## Os04g0244800 (OSJNBa0091C12.3 protein), Oryza sativa

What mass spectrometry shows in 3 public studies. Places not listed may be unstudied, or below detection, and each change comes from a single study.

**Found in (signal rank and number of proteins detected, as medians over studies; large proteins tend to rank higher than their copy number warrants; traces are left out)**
• seed: #2900 of 6000 (1 study)
• leaf: #4300 of 6800 (2 studies, 3800 to 4800)

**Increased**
• leaves of two-week-old hydroponically grown rice plants | 150 mM NaCl (12 h) vs untreated | 2.6-fold (n=3)

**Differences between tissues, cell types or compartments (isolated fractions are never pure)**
• Oryza sativa | seed vs leaf | 2.6-fold higher (n=3)